## ACAT2 – Uncharacterized protein, Gallus gallus [A0A8V0XH76]

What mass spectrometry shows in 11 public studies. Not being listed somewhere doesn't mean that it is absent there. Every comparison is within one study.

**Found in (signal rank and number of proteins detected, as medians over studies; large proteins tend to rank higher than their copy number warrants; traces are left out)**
liver	rank 220 of 3300 (2 studies, 86 to 360)
midbrain	rank 300 of 5800 (1 study)
DT40 cells	rank 410 of 5100 (2 studies, 190 to 620)
chondrogenic micromass culture	rank 500 of 5900 (1 study)
brain	rank 570 of 6300 (1 study)
blood plasma	rank 300 of 660 (1 study)
skeletal muscle	rank 440 of 1000 (1 study)
embryonic fibroblasts	rank 1200 of 2300 (1 study)
bursa of Fabricius (Gallus gallus with Reticuloendotheliosis virus)	rank 2300 of 5600 (1 study)

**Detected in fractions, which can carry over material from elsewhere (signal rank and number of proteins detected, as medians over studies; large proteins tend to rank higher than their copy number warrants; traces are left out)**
DT40 cells, chromatin	rank 1200 of 4200 (1 study)

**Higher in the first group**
day 6 vs day 1 of chondrogenic culture, in chondrogenic micromass cultures from chicken embryonic limb bud chondroprogenitor cells: 1.5× (n=3)

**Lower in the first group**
resilient vs susceptible birds, 48 h after H7N1 HPAIV infection, in blood plasma of Ross 308 broiler chickens: 3× (n=2)

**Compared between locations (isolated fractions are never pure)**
migrasomes (collagen) vs cell body, in Gallus gallus embryo cells: 1.4× lower (n=3)
migrasomes (trypsin) vs cell body, in Gallus gallus embryo cells: 1.4× lower (n=2)